**Mus musculus Tdrd6 Tudor domain-containing protein 6**

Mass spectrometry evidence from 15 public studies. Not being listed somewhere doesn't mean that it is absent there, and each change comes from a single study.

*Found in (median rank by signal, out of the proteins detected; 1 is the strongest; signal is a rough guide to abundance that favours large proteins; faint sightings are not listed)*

round spermatids [rank 210 of 6100 (2 studies, 77 to 340)]
testis [rank 230 of 4800 (8 studies, middle half 140 to 320)]
cortical GFP-negative cells [rank 1200 of 4700 (1 study)]
CD4+ T cells [rank 3600 of 5600 (1 study)]

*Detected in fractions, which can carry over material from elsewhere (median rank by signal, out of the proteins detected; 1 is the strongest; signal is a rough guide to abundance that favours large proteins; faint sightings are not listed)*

pachytene/diplotene/diakinesis spermatocytes, chromatin [rank 190 of 2000 (1 study)]

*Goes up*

Kdm5b knockout pool vs wild type [immortalized adult-derived mouse microglial (IMG) cells]: 6.5-fold (n=3)
early diplotene vs late pachytene spermatocytes [sorted male germ cells from mouse testis]: 3.3-fold (n=3)

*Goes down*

human aromatase overexpression (AROM+) vs wild type [testis of 11-month-old male mice]: 2.4-fold (n=3)
Mov10l1 conditional knockout vs littermate control [testes of adult mice]: 2-fold (n=5)
NHWD870 (4 mg/kg, 3 weeks) vs untreated [testis of six-week-old male C57 mice]: 1.7-fold (n=3)

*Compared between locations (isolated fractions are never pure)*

GFP-positive interneurons vs GFP-negative cells, both sham [Mus musculus]: 2.2-fold higher (n=6)